**Gallus gallus UTP15 U3 small nucleolar RNA-associated protein 15 homolog**

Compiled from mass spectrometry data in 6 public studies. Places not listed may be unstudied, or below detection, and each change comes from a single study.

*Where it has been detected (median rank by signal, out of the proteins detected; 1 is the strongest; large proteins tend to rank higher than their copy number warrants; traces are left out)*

liver — #1200 of 5300 (1 study)
DT40 cells — #1500 of 5100 (2 studies, 1200 to 1700)
bursa of Fabricius (Gallus gallus with Reticuloendotheliosis virus) — #1800 of 5600 (1 study)
midbrain — #3400 of 5800 (1 study)

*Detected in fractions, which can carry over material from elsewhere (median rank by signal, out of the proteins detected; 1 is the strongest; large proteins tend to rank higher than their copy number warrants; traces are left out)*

DT40 cells, chromatin — #950 of 4200 (1 study)

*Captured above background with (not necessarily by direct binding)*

pull-downs of centriolar satellites from sucrose gradient fractions of chicken CEP152 knockout DT40 cells expressing PCM1-GFP; anti-GFP pull-down of PCM1-GFP vs IgG control pull-down, in CEP152 knockout cells: quantified only in anti-GFP PCM1 (n=3)

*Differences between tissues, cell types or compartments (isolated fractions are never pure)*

Gallus gallus embryo cells; migrasomes (collagen) vs cell body: 1.9x lower (n=3)
Gallus gallus embryo cells; migrasomes (trypsin) vs cell body: 1.5x lower (n=2)